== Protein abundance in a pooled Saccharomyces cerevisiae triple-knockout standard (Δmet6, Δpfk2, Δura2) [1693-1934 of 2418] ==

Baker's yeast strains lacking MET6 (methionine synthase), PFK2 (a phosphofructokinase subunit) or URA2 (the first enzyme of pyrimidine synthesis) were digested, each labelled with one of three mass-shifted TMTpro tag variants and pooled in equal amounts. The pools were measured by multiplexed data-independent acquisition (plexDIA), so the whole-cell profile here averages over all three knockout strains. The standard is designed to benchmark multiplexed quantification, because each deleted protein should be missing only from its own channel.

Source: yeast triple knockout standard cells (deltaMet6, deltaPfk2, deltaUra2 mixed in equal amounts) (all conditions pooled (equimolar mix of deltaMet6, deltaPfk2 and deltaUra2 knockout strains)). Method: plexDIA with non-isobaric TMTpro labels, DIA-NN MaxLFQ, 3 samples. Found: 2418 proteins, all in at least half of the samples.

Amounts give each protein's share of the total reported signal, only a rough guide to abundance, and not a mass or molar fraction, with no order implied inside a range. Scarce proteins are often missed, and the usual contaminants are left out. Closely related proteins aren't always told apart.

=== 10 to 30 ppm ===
ACF2; ACL4; AFG3; AGE2; AIM18; AIM36; AIM6; AKR1; ALG12.
APL2; APL4; APL6; ARP8; ATG1; ATG3; ATG39; ATH1; BDF1.
BLM10; BOI2; BOS1; CAB3; CAB4; CBP4; CDC1; CDC34; CDC39.
CDD1; CET1; CEX1; CGI121; CMS1; CNS1; COQ1; COQ6; CPR7.
CRG1; CSC1; CUE1; CWH41; CYB5; CYC3; CYR1; DID2; DIP2.
DOM34; DOS2; DSL1; ECM16; EDC3; ELP4; ENA1; ENT1; ERG4.
ERP2; ERV1; ESF1; EXO70; FAP7; FMN1; FUN19; GCD14; GID7.
GIP2; GPI16; GPX2; GYP5; HAT1; HEM1; HNT2; HOC1; HOG1.
HSE1; HUB1; IDS2; IMG1; IMG2; IMH1; ISN1; ISW1; IWR1.
KIN1; KRE5; KRI1; LAM5; LEC1; LSG1; LSM12; LYS4; MCD4.
MCM2; MCX1; MDM20; MET12; MET13; MEX67; MHP1; MNN5; MNN9.
MNS1; MRP13; MRP7; MRPL10; MRPL11; MRPL13; MRPL19; MRPL35; MRPL40.
MRPL49; MRPL7; MRX3; MRX9; NAT2; NMA2; NOC4; NOP13; NOP6.
NOP9; NOT5; NPY1; NSG2; NUC1; NUG1; NUP100; NUP120; NUP145.
NUP157; NUP188; NUP192; NVJ1; OCH1; OTU2; OXA1; OXR1; PAP1.
PBN1; PBR1; PBS2; PDR10; PEP1; PEX19; PLB2; POM34; POS5.
PPN1; PPZ1; PRP19; PRS4; PTA1; PTC1; PTC5; PTH2; PUF3.
PUS1; PUS7; PWP2; RAI1; RAP1; RBG1; REP1; RFA3; RFC2.
RFC5; RLP7; RMD9; ROD1; RPA135; RPA190; RPB5; RPO41; RRD1.
RRP1; RTK1; RTT103; SCH9; SEC12; SEC6; SEC72; SED4; SIC1.
SMB1; SMF3; SMI1; SNL1; SNX41; SPC2; SPT8; SRO9; SRP68.
SRP72; SSM4; STE20; STH1; SUE1; SVP26; SWA2; SWI6; TAF4.
TAF5; TAF6; TAH1; TAP42; TFA1; THG1; TIM17; TIM54; TOM1.
TRM3; TRM9; TRP4; UBX3; UBX7; UFD4; UGO1; URE2; UTR1.
UTR4; VAN1; VID22; VPS27; VPS45; VTA1; VTI1; WTM2; YBL055C.
YCK3; YCR090C; YDR391C; YER010C; YFH1; YGL185C; YGR117C; YGR237C; YHR138C.
YKL091C; YLH47; YLR326W; YML6; YNL035C; YNL040W; YOR111W; YUH1.